# Rab31 (Ras-related protein Rab-31) in Rattus norvegicus [Q6GQP4]

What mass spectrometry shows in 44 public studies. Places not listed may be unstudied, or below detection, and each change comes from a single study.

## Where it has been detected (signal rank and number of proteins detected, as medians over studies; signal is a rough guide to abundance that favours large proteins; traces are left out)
* oligodendrocyte precursor cells — rank 860 of 3400 (1 study)
* cerebral cortex — rank 1000 of 3900 (1 study)
* bone marrow mesenchymal stromal cells — rank 1500 of 7300 (1 study)
* nucleus accumbens — rank 1900 of 5900 (2 studies, 1800 to 1900)
* cortical neurons — rank 1400 of 3300 (2 studies, 920 to 1900)
* cardiac fibroblasts — rank 1300 of 2800 (1 study)
* Sertoli cells — rank 1700 of 4400 (1 study)
* NR8383 cells — rank 2000 of 6000 (1 study)
* lateral septum — rank 1700 of 3800 (1 study)
* testis — rank 1500 of 2900 (3 studies, 1400 to 2100)
* lung — rank 2000 of 5100 (3 studies, 1400 to 4500)
* neurointermediate lobe of pituitary — rank 2400 of 7400 (2 studies, 2400 to 2500)
* atrial cardiomyocytes — rank 2000 of 4400 (1 study)
* astrocytes — rank 2000 of 3700 (1 study)
* frontal cortex — rank 2500 of 5800 (2 studies, 1500 to 3600)
* hippocampus — rank 2800 of 6800 (4 studies, 2500 to 4000)
* brain — rank 1800 of 2800 (5 studies, 1200 to 3100)
* cardiomyocyte-neuron co-culture — rank 1700 of 2500 (1 study)
* skeletal muscle — rank 2000 of 3400 (1 study)
* spleen — rank 1800 of 2600 (1 study)
* spinal cord — rank 2700 of 5500 (4 studies, 1300 to 3700)
* kidney — rank 2300 of 3900 (2 studies, 1800 to 2800)
* PC12 cells — rank 2300 of 3600 (1 study)
* medial prefrontal cortex — rank 2600 of 4500 (1 study)
* cardiomyocytes — rank 2500 of 4000 (3 studies, 1700 to 3500)
* medial amygdala — rank 2900 of 4500 (1 study)
* trigeminal ganglion — rank 3000 of 4800 (1 study)
* cerebellar white matter — rank 3400 of 4900 (1 study)
* cerebellum molecular layer — rank 3500 of 5100 (1 study)
* right ventricle — rank 3700 of 5300 (1 study)
* left ventricle — rank 3800 of 5400 (1 study)

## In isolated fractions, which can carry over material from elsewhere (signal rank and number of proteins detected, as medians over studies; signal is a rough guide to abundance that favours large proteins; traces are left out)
* L6 myoblasts, membranes — rank 340 of 6200 (1 study)
* brain, synaptic vesicles — rank 700 of 3200 (1 study)

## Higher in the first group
* Tbx18 transduction vs GFP transduction — neonatal rat ventricular myocytes in culture — 1.8x (n=5)

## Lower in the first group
* angiotumoroid (tumor cells plus microvascular fragments) vs tumor cell spheroid — angiotumoroids of primary rat breast tumor cells co-cultured with adipose-derived microvascular fragments in low-attachment culture vs spheroids of primary rat breast tumor cells grown in low-attachment culture — 1.7x (n=4)
* 3 days of differentiation vs undifferentiated myoblasts — membrane-enriched fraction of rat L6 myoblast cell line differentiated into myotubes — 1.3x (n=3)
* 7-day myotubes vs undifferentiated myoblasts — membrane-enriched fraction of rat L6 myoblast cell line differentiated into myotubes — 1.6x (n=3)

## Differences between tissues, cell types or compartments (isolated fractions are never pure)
* cardiac fibroblasts vs cardiomyocytes — Rattus norvegicus — 1.6x higher (n=3)
* kidney vs lung — Rattus norvegicus — 2.5x lower (n=8, technical repeats)
* liver vs brain — Rattus norvegicus — 10x lower (n=8, technical repeats)
* testis vs liver, both fresh frozen — Rattus norvegicus — 2.2x higher (n=4)
* testis vs kidney — Rattus norvegicus — 1.7x higher (n=4)